## RNA-binding protein 34, putative (PF3D7_1020000) in Plasmodium falciparum

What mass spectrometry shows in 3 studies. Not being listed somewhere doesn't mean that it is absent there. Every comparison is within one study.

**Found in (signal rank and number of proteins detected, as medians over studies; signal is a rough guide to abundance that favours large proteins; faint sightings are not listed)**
- gametocytes — rank 680 of 4300 (1 study)
- asexual blood stage (Plasmodium falciparum with Homo sapiens) — rank 1900 of 5900 (1 study)
- cultured cells — rank 1900 of 3800 (2 studies, 1500 to 2200)